Title: Proteins in leaf phloem exudate of well-watered tomato plants [1-373 of 1867]

Phloem sap carries sugars, hormones, RNAs and proteins through the plant. It was collected from tomato (cv. Florida Lanai) by cutting a leaf at the petiole, dipping the cut end in EDTA and then letting the exudate drip into water for several hours. EDTA binds calcium and stops the sieve elements from sealing themselves after wounding. These plants were watered normally and sampled 29 days after sowing, as controls for a drought experiment.

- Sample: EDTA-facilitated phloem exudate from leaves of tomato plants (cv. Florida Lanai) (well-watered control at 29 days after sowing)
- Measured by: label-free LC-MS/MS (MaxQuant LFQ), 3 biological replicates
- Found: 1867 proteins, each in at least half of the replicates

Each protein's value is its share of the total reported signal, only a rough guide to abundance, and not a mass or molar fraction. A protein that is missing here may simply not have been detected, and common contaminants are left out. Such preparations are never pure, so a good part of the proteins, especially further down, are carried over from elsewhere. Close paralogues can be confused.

- LOC101251765, Uncharacterized protein: 5%
- rbcL, Ribulose bisphosphate carboxylase large chain: 4.7%
- LOC543515, Fn3_like domain-containing protein: 3.1%
- loxC, Lipoxygenase: 2.2%
- ER69, 5-methyltetrahydropteroyltriglutamate--homocysteine S-methyltransferase: 1.8%
- A0A3Q7GKS5, Dehydroascorbate reductase 1: 1.4%
- A0A3Q7HGJ9, Phosphoglycerate kinase: 1.4%
- A0A3Q7GDG7, Glyceraldehyde-3-phosphate dehydrogenase: 1.4%
- LOC101264616, Bet_v_1 domain-containing protein: 1.3%
- RBCS3/RBCS4, Ribulose bisphosphate carboxylase small subunit, chloroplastic 3: 1.1%
- A0A3Q7I7B3, Malate dehydrogenase: 0.98%
- LOC101254866, Uncharacterized protein: 0.95%
- slPPO2, Polyphenol oxidase (SlPPO2): 0.92%
- LOC101260248, FAS1 domain-containing protein: 0.9%
- CYP, Peptidyl-prolyl cis-trans isomerase: 0.78%
- PGH1, Enolase: 0.76%
- LOC101257731, SCP domain-containing protein: 0.7%
- SAHH, Adenosylhomocysteinase: 0.68%
- A0A3Q7F4I2, Uncharacterized protein: 0.66%
- CAT1, Catalase isozyme 1: 0.64%
- PHS1, Beta-phellandrene synthase (neryl-diphosphate-cyclizing), chloroplastic: 0.64%
- TFT6, 14-3-3 protein 6: 0.62%
- LOC101245975, ACB domain-containing protein: 0.61%
- A0A3Q7FJJ3, Actin-7: 0.61%
- LOC101248935, UTP--glucose-1-phosphate uridylyltransferase: 0.55%
- P69B, Subtilisin-like protease: 0.55%
- P17786, Elongation factor 1-alpha: 0.55%
- FBA7, Fructose-bisphosphate aldolase: 0.53%
- A0A3Q7H7R1, Nascent polypeptide-associated complex subunit beta: 0.53%
- LOC101256014, FAS1 domain-containing protein: 0.53%
- A0A3Q7G376, Alpha-galactosidase: 0.51%
- CHI3, Acidic 26 kDa endochitinase: 0.49%
- LOC101249327, Stress-response A/B barrel domain-containing protein: 0.49%
- A0A3Q7E7T2, Peroxidase: 0.48%
- LOC101265484, FAS1 domain-containing protein: 0.46%
- A0A3Q7ELA6, FAS1 domain-containing protein: 0.46%
- HSC80, Heat shock cognate protein 80: 0.44%
- LOC101253788, Glyco_hydro_18 domain-containing protein: 0.43%
- LOC101260787, Pectinesterase: 0.43%
- TAP1, Suberization-associated anionic peroxidase 1: 0.41%
- A0A3Q7H126, Tubulin alpha chain: 0.41%
- A0A3Q7G5A8, Peptidase A1 domain-containing protein: 0.4%
- LOC101253117, RuBisCO large subunit-binding protein subunit beta, chloroplastic: 0.38%
- A0A3Q7ERA8, linoleate 13S-lipoxygenase: 0.38%
- A0A3Q7IBU5, Ubiquitin-like domain-containing protein: 0.38%
- LOC101248455, Aconitate hydratase: 0.38%
- AFRR, Monodehydroascorbate reductase: 0.37%
- SAM3, S-adenosylmethionine synthase 3: 0.37%
- LOC101262042, DOMON domain-containing protein: 0.36%
- P47921, Nucleoside diphosphate kinase: 0.36%
- LOC101248107, Uncharacterized protein: 0.34%
- A0A3Q7HMR2, Tr-type G domain-containing protein: 0.34%
- PEPC2, Phosphoenolpyruvate carboxylase: 0.33%
- A0A3Q7EQ38, ATP-grasp domain-containing protein: 0.33%
- LOC101262669, Bet_v_1 domain-containing protein: 0.32%
- TFT9, 14-3-3 protein 9: 0.32%
- LeXET2, Xyloglucan endotransglucosylase/hydrolase: 0.32%
- pip1, Uncharacterized protein: 0.32%
- atpA, ATP synthase subunit alpha, chloroplastic: 0.31%
- AN34, Annexin: 0.3%
- A0A3Q7FJB7, Peroxidase: 0.3%
- CaM3, Calmodulin 5: 0.28%
- LOC101246028, Glutamine amidotransferase type-2 domain-containing protein: 0.27%
- LOC101261919, ATP synthase subunit beta: 0.27%
- TPx1, Peroxiredoxin: 0.27%
- TCTP, Translationally-controlled tumor protein homolog: 0.26%
- LOC101260332, Triosephosphate isomerase, cytosolic: 0.26%
- LeGAD2, Glutamate decarboxylase: 0.26%
- OEE, Oxygen-evolving enhancer protein 1: 0.25%
- Q84XW6, Vacuolar H+-ATPase A1 subunit isoform: 0.25%
- A0A3Q7JN23, ADP/ATP translocator: 0.24%
- LOC101250018, Uncharacterized protein: 0.24%
- B5M9E4, Beta-glucosidase 01: 0.24%
- mMDH1, Malate dehydrogenase: 0.24%
- A0A3Q7FT62, Peptidase A1 domain-containing protein: 0.24%
- A0A3Q7H0U0, Peroxidase: 0.24%
- LapN, Neutral leucine aminopeptidase, chloroplastic: 0.24%
- A0A3Q7EWY9, Pathogen-related protein: 0.24%
- A0A3Q7GB48, Thioredoxin domain-containing protein: 0.24%
- LOC101255800, Glyceraldehyde-3-phosphate dehydrogenase: 0.24%
- A0A3Q7HIP9, Protein disulfide-isomerase: 0.23%
- atp1, ATP synthase subunit alpha: 0.23%
- LOC101264821, Fructose-bisphosphate aldolase: 0.23%
- LOC101249777, ATPase_AAA_core domain-containing protein: 0.23%
- atpB, ATP synthase subunit beta, chloroplastic: 0.23%
- PSBP, PsbP domain-containing protein: 0.23%
- LOC101266598, RuBisCO large subunit-binding protein subunit alpha, chloroplastic: 0.23%
- LOC101256605, WIT1/2 N-terminal helical bundle domain-containing protein: 0.23%
- SUS3, Sucrose synthase: 0.22%
- P35057, Histone H4: 0.22%
- A0A3Q7F9D4, Titin-like: 0.22%
- LOC101267885, phosphoglucomutase (alpha-D-glucose-1,6-bisphosphate-dependent): 0.22%
- sodb, Superoxide dismutase: 0.21%
- FRK2, Fructokinase-2: 0.21%
- LOC101263049, Peptidyl-prolyl cis-trans isomerase: 0.21%
- C14, Low-temperature-induced cysteine proteinase: 0.21%
- RBP1, Glycine-rich RNA-binding protein: 0.21%
- A0A3Q7HJU0, Pectin acetylesterase: 0.21%
- 2-CP2, Thioredoxin domain-containing protein: 0.2%
- GLO2, FMN hydroxy acid dehydrogenase domain-containing protein: 0.2%
- A0A3Q7GRY0, glutathione transferase: 0.2%
- RAN2/RAN1, GTP-binding nuclear protein Ran2: 0.2%
- cevi16, Peroxidase: 0.2%
- A0A3Q7G7H8, 14_3_3 domain-containing protein: 0.2%
- Q9AXQ3, Eukaryotic translation initiation factor 5A-4: 0.2%
- LOC101262737, DUF642 domain-containing protein: 0.2%
- Q01412, Glucan endo-1,3-beta-glucosidase A: 0.19%
- A0A3Q7IDX8, Transket_pyr domain-containing protein: 0.19%
- A0A3Q7JDK3, RNA helicase: 0.19%
- LOC101267260, Fatty acyl-CoA reductase: 0.18%
- CAB3C, Chlorophyll a-b binding protein 3C, chloroplastic: 0.18%
- A0A3Q7E8T9, Peroxidase: 0.18%
- Q9AWC0, Phospholipase D alpha: 0.18%
- K4CWC4, PR10 protein: 0.18%
- RPL3, Ribosomal protein L3: 0.18%
- CPT1/CPT2, Dimethylallylcistransferase CPT1, chloroplastic: 0.18%
- A0A3Q7EU87, Triosephosphate isomerase, chloroplastic: 0.17%
- LOC101267024, Histone H2B: 0.17%
- LOC101244132, Vacuolar proton pump subunit B: 0.17%
- SODCC.5/SODCC.1, Superoxide dismutase [Cu-Zn] 2: 0.17%
- LOC104648550, AAI domain-containing protein: 0.17%
- LOC101261284, Ferredoxin--NADP reductase, chloroplastic: 0.16%
- A0A3Q7GB69, Glyceraldehyde-3-phosphate dehydrogenase: 0.16%
- A0A3Q7HXW1, SCP domain-containing protein: 0.16%
- LOC101263372, catechol oxidase: 0.16%
- STC, Cysteine proteinase inhibitor: 0.16%
- XTH3, Xyloglucan endotransglucosylase/hydrolase: 0.16%
- APX1, Cytosolic ascorbate peroxidase 1: 0.15%
- PR-5x, Osmotin-like protein PR-5x: 0.15%
- Asr4, ASR4: 0.15%
- LOC101247655, CarbpepA_inh domain-containing protein: 0.15%
- LOC101266928, Bet_v_1 domain-containing protein: 0.15%
- LOC101251054, Lactoylglutathione lyase: 0.15%
- pr4, Pathogenesis-related protein P2: 0.15%
- FBA3, Fructose-bisphosphate aldolase: 0.15%
- LOC101266713, Glyceraldehyde-3-phosphate dehydrogenase: 0.15%
- A0A3Q7ESV5, Uncharacterized protein: 0.15%
- LOC101265735, TRANSKETOLASE_1 domain-containing protein: 0.15%
- TFT4, 14-3-3 protein 4: 0.15%
- A0A3Q7JQE3, EF1_GNE domain-containing protein: 0.15%
- LOC101259570, Ribos_L4_asso_C domain-containing protein: 0.15%
- LOC101260518, 40S ribosomal protein S3a: 0.14%
- LOC101247151, Uncharacterized protein: 0.14%
- A0A3Q7GJG3, Clathrin heavy chain: 0.14%
- LOC101248497, phosphoglycerate mutase (2,3-diphosphoglycerate-independent): 0.14%
- psbB, Photosystem II CP47 reaction center protein: 0.14%
- LOC101263320, Chaperonin CPN60-2, mitochondrial: 0.14%
- LOC101254150, Peptidase_M3 domain-containing protein: 0.14%
- LOC101259614, AAI domain-containing protein: 0.14%
- CHI17, Acidic 27 kDa endochitinase: 0.14%
- A0A3Q7G7T0, Peroxidase: 0.13%
- A0A3Q7EHP2, Peptidase A1 domain-containing protein: 0.13%
- LOC101261989, Profilin: 0.13%
- LOC101255143, ANK_REP_REGION domain-containing protein: 0.13%
- HDS, 4-hydroxy-3-methylbut-2-en-1-yl diphosphate synthase (ferredoxin), chloroplastic: 0.13%
- LOC101253560, 20 kDa chaperonin, chloroplastic: 0.13%
- LOC101256090, Serine hydroxymethyltransferase: 0.13%
- PsbQ, Photosystem II oxygen-evolving complex protein 3: 0.13%
- LOC101253833, inorganic diphosphatase: 0.13%
- E0XN34, Alpha-mannosidase: 0.12%
- PETE, Plastocyanin, chloroplastic: 0.12%
- MDHAR, Monodehydroascorbate reductase: 0.12%
- CYP-3, Cysteine proteinase 3: 0.12%
- HPL, Fatty acid hydroperoxide lyase, chloroplastic: 0.12%
- psbC, Photosystem II CP43 reaction center protein: 0.12%
- LOC109119847, Uncharacterized protein: 0.12%
- DDTFR10, Ripening regulated protein DDTFR10: 0.12%
- E3UVW7, Beta-galactosidase: 0.12%
- 2-CP1, Thioredoxin domain-containing protein: 0.12%
- Q84LB6, Succinate--CoA ligase [ADP-forming] subunit beta, mitochondrial: 0.11%
- A0A3Q7H4I9, ADP-ribosylation factor: 0.11%
- LOC101263797, Uncharacterized protein: 0.11%
- GS2, Glutamine synthetase: 0.11%
- mdh, Malate dehydrogenase: 0.11%
- A0A3Q7ENN1, Calreticulin: 0.11%
- LOC101266129, Cell division cycle protein 48 homolog: 0.11%
- LOC101257443, Lipase_GDSL domain-containing protein: 0.11%
- LOC101251618, DUF642 domain-containing protein: 0.11%
- LOC101253410, NAD(P)-bd_dom domain-containing protein: 0.11%
- LOC101244316, Glycosyltransferase: 0.11%
- A0A3Q7G7F0, S5 DRBM domain-containing protein: 0.11%
- A0A3Q7JW47, Uncharacterized protein: 0.1%
- LOC101263507, NAD(P)-bd_dom domain-containing protein: 0.1%
- LOC101265950, Formate--tetrahydrofolate ligase: 0.1%
- Cab9, Protein kinase domain-containing protein: 0.1%
- CHS2, Chalcone synthase 2: 0.1%
- LOC101249002, Chlorophyll a-b binding protein, chloroplastic: 0.099%
- LOC101258944, V-type proton ATPase subunit G: 0.096%
- A0A3Q7ESN2, Alpha/beta hydrolase fold-3 domain-containing protein: 0.095%
- LOC101257063, S4 RNA-binding domain-containing protein: 0.095%
- LOC101263001, 6-phosphogluconate dehydrogenase, decarboxylating: 0.095%
- A0A3Q7GAX3, Uncharacterized protein: 0.094%
- A0A3Q7F1W7, 40S ribosomal protein S4: 0.094%
- A0A3Q7HJ62, Water stress and hypersensitive response domain-containing protein: 0.094%
- A0A3Q7GG14, Sulfotransferase domain-containing protein: 0.094%
- LOC101249542, Alpha-galactosidase: 0.092%
- A0A3Q7JDI3, Chitin-binding type-1 domain-containing protein: 0.091%
- XET4, Xyloglucan endotransglucosylase/hydrolase: 0.09%
- LE16, Non-specific lipid-transfer protein 2: 0.089%
- BI-GST/GPX, Glutathione S-transferase: 0.089%
- A0A3Q7IN91, PfkB domain-containing protein: 0.089%
- A0A3Q7H7G9, Heparanase-like protein 3: 0.089%
- LOC101263984, PLAT domain-containing protein: 0.088%
- LOC101245781, Bet_v_1 domain-containing protein: 0.088%
- TFT5, 14-3-3 protein 5: 0.088%
- K4D2A4, Ribosomal_S7 domain-containing protein: 0.087%
- CD4B, ATP-dependent Clp protease ATP-binding subunit ClpA homolog CD4B, chloroplastic: 0.087%
- A0A3Q7J3Q6, Proteasome subunit alpha type: 0.086%
- psbD, Photosystem II D2 protein: 0.085%
- LOC101255867, FMN hydroxy acid dehydrogenase domain-containing protein: 0.084%
- LeVP1, Vacuolar H+-pyrophosphatase: 0.084%
- ltpg1, Non-specific lipid-transfer protein: 0.084%
- A0A3Q7JB69, Uncharacterized protein: 0.083%
- LOC101262834, glycerophosphodiester phosphodiesterase: 0.083%
- TAL, Transaldolase: 0.083%
- LOC101251661, V-type proton ATPase subunit C: 0.082%
- LOC101255258, Methylenetetrahydrofolate reductase: 0.082%
- LOC101262450, TOG domain-containing protein: 0.08%
- RPL8, Large ribosomal subunit protein uL2: 0.08%
- HTA6, Histone H2A.1: 0.08%
- Q6LB28, Histone H3: 0.08%
- LOC101253058, Small ubiquitin-related modifier: 0.079%
- TFT10, 14-3-3 protein 10: 0.079%
- A0A3Q7GH43, malate dehydrogenase: 0.079%
- A0A3Q7JHJ2, 40S ribosomal protein S18: 0.079%
- Q7XZS6, Glutathione peroxidase: 0.078%
- A0A3Q7H1L7, Pribosyltran domain-containing protein: 0.078%
- A0A3Q7FN98, Alanine--tRNA ligase: 0.076%
- LOC544237, Dihydrolipoyl dehydrogenase: 0.076%
- Q9ZR41, Glutaredoxin: 0.076%
- SBPase, FBPase domain-containing protein: 0.074%
- LOC101261521, 60S acidic ribosomal protein P0: 0.074%
- A0A3Q7FCZ7, Xyloglucan endotransglucosylase/hydrolase: 0.074%
- LOC101268283, Bet_v_1 domain-containing protein: 0.074%
- LOC101259021, 60S ribosomal protein L12: 0.073%
- LOC101254008, Aconitate hydratase: 0.073%
- LOC101253452, Uncharacterized protein: 0.073%
- LeME2, Malic enzyme: 0.072%
- A0A3Q7IZG8, Ribosomal protein: 0.072%
- A0A3Q7JP21, NAD-dependent epimerase/dehydratase domain-containing protein: 0.071%
- A0A3Q7HSH1, 40S ribosomal protein S6: 0.071%
- LOC101257906, Pectin acetylesterase: 0.07%
- A0A3Q7HW79, Peptidase M1 alanyl aminopeptidase C-terminal domain-containing protein: 0.07%
- LOC101264241, 60S ribosomal protein L13: 0.07%
- A0A3Q7J5A2, Phytocyanin domain-containing protein: 0.07%
- A0A3Q7E9D3, Cysteine proteinase inhibitor: 0.07%
- A0A3Q7IBX1, Phosphoenolpyruvate carboxylase: 0.069%
- LOC101265176, V-type proton ATPase subunit a: 0.069%
- Cpn21, Chaperonin 21: 0.069%
- LOC101250808, 40S ribosomal protein SA: 0.069%
- LOC101249001, ML domain-containing protein: 0.069%
- LOC101250430, Aminopeptidase: 0.068%
- LOC101268602, Isocitrate dehydrogenase: 0.068%
- LOC101247915, 6-phosphogluconate dehydrogenase, decarboxylating: 0.068%
- ca2, Carbonic anhydrase: 0.067%
- LOC101251283, Coatomer subunit alpha: 0.067%
- LOC101246311, UDP-glucose 6-dehydrogenase: 0.067%
- TUB, Tubulin beta chain: 0.067%
- AMADH2, Aminoaldehyde dehydrogenase 2: 0.066%
- A0A3Q7ENE9, PUA domain-containing protein: 0.066%
- A0A3Q7GMW1, WD_REPEATS_REGION domain-containing protein: 0.066%
- LOC101267503, Ligase_CoA domain-containing protein: 0.065%
- A0A3Q7F9M7, Large ribosomal subunit protein bL12c: 0.064%
- LOC101250010, Pyruvate kinase: 0.064%
- ADH3, S-(hydroxymethyl)glutathione dehydrogenase: 0.063%
- LOC101245462, UBA_e1_C domain-containing protein: 0.063%
- EO, 2-methylene-furan-3-one reductase: 0.063%
- LeArcA2, LeArcA2 protein: 0.063%
- LOC101252946, Ribosomal_L6e_N domain-containing protein: 0.063%
- A0A3Q7I8A0, Glutathione reductase: 0.063%
- LOC543830, Profilin: 0.062%
- LOC101255322, Phosphoribulokinase: 0.062%
- LOC101258105, Polyadenylate-binding protein: 0.062%
- A0A3Q7JC27, Uncharacterized protein: 0.062%
- LOC101247578, HMA domain-containing protein: 0.061%
- LOC101264237, Peptidase A1 domain-containing protein: 0.061%
- LOC101254617, Cysteine synthase: 0.061%
- A0A3Q7I5R6, CS domain-containing protein: 0.061%
- Q40159, Late embryogenesis (Lea)-like protein: 0.061%
- RanBP1, Ran binding protein-1: 0.061%
- LOC101268090, HP domain-containing protein: 0.06%
- A0A3Q7G8G0, Alpha-1,4 glucan phosphorylase: 0.06%
- A0A3Q7HWS9, Nucleoside diphosphate kinase: 0.06%
- A0A3Q7EUR6, Protein kinase domain-containing protein: 0.06%
- LOC101263498, Importin N-terminal domain-containing protein: 0.06%
- A0A3Q7FGM4, Uncharacterized protein: 0.06%
- IPI, Isopentenyl diphosphate isomerase: 0.06%
- LOC101257242, Ketol-acid reductoisomerase, chloroplastic: 0.059%
- psbA, Photosystem II protein D1: 0.059%
- A0A3Q7IKF2, Glucan endo-1,3-beta-D-glucosidase: 0.059%
- A0A3Q7HKF5, Cytochrome b5 heme-binding domain-containing protein: 0.059%
- LOC101267652, Uncharacterized protein: 0.059%
- LOC778326, Ferredoxin--nitrite reductase, chloroplastic: 0.058%
- A0A3Q7HZM0, PX domain-containing protein: 0.058%
- A0A3Q7HU74, Tr-type G domain-containing protein: 0.058%
- A0A3Q7HFP3, Chalcone-flavonone isomerase family protein: 0.056%
- A0A3Q7JCN9, PRONE domain-containing protein: 0.056%
- LOC101251592, Large ribosomal subunit protein uL6 alpha-beta domain-containing protein: 0.055%
- LOC101248703, Bet_v_1 domain-containing protein: 0.055%
- K4CYU9, Ribosomal_S13_N domain-containing protein: 0.055%
- A0A3Q7H1L0, Peptidylprolyl isomerase: 0.055%
- LOC101267290, KOW domain-containing protein: 0.055%
- A0A3Q7EUR9, WD_REPEATS_REGION domain-containing protein: 0.055%
- TFT7, 14-3-3 protein 7: 0.055%
- LOC101264255, ribose-5-phosphate isomerase: 0.054%
- LOC101256232, Aha1_N domain-containing protein: 0.054%
- PAD1, Proteasome subunit alpha type-7: 0.054%
- TPS19, Terpene synthase: 0.054%
- LOC101244415, Cysteine synthase: 0.053%
- LOC101244246, Peroxidase: 0.053%
- A0A3Q7FB69, Subtilisin-like protease SBT1.7: 0.053%
- LOC101267940, SASA domain-containing protein: 0.053%
- HXK4, Phosphotransferase: 0.053%
- LOC101259540, Phosphatase PP2A regulatory subunit A/Splicing factor 3B subunit 1-like HEAT repeat domain-containing protein: 0.053%
- A0A3Q7GYB4, Tr-type G domain-containing protein: 0.053%
- LOC101268416, TPR_REGION domain-containing protein: 0.052%
- LOC101261642, Aspartate aminotransferase: 0.052%
- A0A3Q7ENY7, dihydrolipoyl dehydrogenase: 0.052%
- A0A3Q7HQL1, Nudix hydrolase domain-containing protein: 0.052%
- GPI, Glucose-6-phosphate isomerase: 0.052%
- A0A3Q7F3E2, Abhydrolase_3 domain-containing protein: 0.052%
- A0A3Q7GMM2, Ribosomal_L18_c domain-containing protein: 0.051%
- A0A3Q7FG81, AAI domain-containing protein: 0.051%
- LOC101258804, HIT domain-containing protein: 0.051%
- LOC101247093, Proteasome subunit alpha type: 0.051%
- LOC101257430, glycine--tRNA ligase: 0.051%
- GAD3, Alcohol dehydrogenase homolog: 0.05%
- LOC101249580, Proteasome subunit beta: 0.05%
- LOC101244604, KH type-2 domain-containing protein: 0.05%
- A0A3Q7F6F2, Ribosomal_S10 domain-containing protein: 0.05%
- A0A3Q7GJK2, DLH domain-containing protein: 0.05%
- LOC101258673, Aspartic proteinase: 0.05%
- Q08304, Polyphenol oxidase B, chloroplastic: 0.05%
- DEFL1, Knot1 domain-containing protein: 0.05%, seen in 2 of 3
- LOC101266326, Bet_v_1 domain-containing protein: 0.049%
- A0A3Q7EJA4, Uncharacterized protein: 0.049%
- LOC101248302, 40S ribosomal protein S26: 0.049%
- GME1, GDP-mannose 3,5-epimerase: 0.049%
- LOC101252192, Aminotran_1_2 domain-containing protein: 0.049%
- LOC101256978, Ribosomal_L7Ae domain-containing protein: 0.048%
- A0A3Q7FZC1, 60S ribosomal protein L35: 0.048%
- ASR1, Abscisic stress-ripening protein 1: 0.048%
- LOC101267611, CP12 domain-containing protein: 0.048%
- LOC101254831, Tubulin-specific chaperone A: 0.047%
- A0A3Q7FVV5, GDSL esterase/lipase APG: 0.047%
- LOC101244123, protein disulfide-isomerase: 0.047%
- LOC101262296, Miraculin-like: 0.047%
- LOC101262892, Uncharacterized protein: 0.047%
- PAR2, Phenylacetaldehyde reductase: 0.047%
- LOC101253039, Ribos_L4_asso_C domain-containing protein: 0.047%
- K4B4Z0, 40S ribosomal protein S28: 0.046%
- LOC101244498, Acetyltransferase component of pyruvate dehydrogenase complex: 0.046%
- LOC543929, Acyl carrier protein: 0.046%
- A0A3Q7I8V2, 26S proteasome non-ATPase regulatory subunit 2 homolog: 0.046%
- LOC101266270, Coatomer subunit delta: 0.045%
- A0A3Q7G8S3, Dihydroflavonol 4-reductase: 0.045%
- A0A3Q7GVC7, Carboxypeptidase A inhibitor-like domain-containing protein: 0.045%
- A0A3Q7HTS4, beta-aspartyl-peptidase: 0.045%
- A0A3Q7EB31, Hop-interacting protein THI113: 0.044%
- Q76LU4, Arabinosidase ARA-1: 0.044%
- SAM1, S-adenosylmethionine synthase 1: 0.044%
- LOC101266666, Uncharacterized protein: 0.044%
- LOC101267841, Peptidase_S9 domain-containing protein: 0.043%
- LOC101265819, HATPase_c domain-containing protein: 0.043%
- LOC101247918, AA_TRNA_LIGASE_II domain-containing protein: 0.043%
- A0A3Q7HH22, Thioredoxin domain-containing protein: 0.043%
- LOC101267273, Heat shock 70 kDa protein, mitochondrial: 0.043%
- LOC101249905, 40S ribosomal protein S19: 0.043%
- LOC101264734, Subtilisin-like protease: 0.043%
- A0A3Q7IAC1, FMN hydroxy acid dehydrogenase domain-containing protein: 0.043%
- A0A3Q7IMV7, Pyruvate kinase: 0.043%
- A0A3Q7FIV4, AAI domain-containing protein: 0.042%, seen in 2 of 3
- LOC101266654, FAS1 domain-containing protein: 0.042%

Values are each protein's share of the total protein signal in the sample, not absolute amounts. Rubisco large and small subunits rank high, the large subunit second of all, although sieve elements do not photosynthesize; abundant glycolytic enzymes likewise point to other cells. This fits the known carryover of contents from neighbouring leaf cells in EDTA-assisted exudation. Proteins long associated with phloem sap are also prominent, including a Bet v 1 domain protein, several FAS1 domain proteins, lipoxygenase, peroxidases and a chitinase.